Staphylococcus aureus SAUSA300_2137 (Alanine racemase N-terminal domain-containing protein) [A0A0H2XIV3]

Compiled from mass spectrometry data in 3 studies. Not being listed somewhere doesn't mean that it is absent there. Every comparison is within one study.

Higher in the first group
- Staphylococcus aureus USA300 LAC wild-type cells grown in TSB; 500 µM 2,2-dipyridyl (6 h) vs untreated: quantified only in DIP treated (n=3)

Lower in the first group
- Staphylococcus aureus USA300 Lac (JE2) cells; 6 µM L15 (5 h) vs DMSO: 2.5x (n=4)
- cells of Staphylococcus aureus USA300 LAC grown in TSB; 6 h vs 3 h of growth: 2.3x (n=4)
- cells of Staphylococcus aureus USA300 LAC grown in TSB; 16 h vs 3 h of growth: 2.6x (n=4)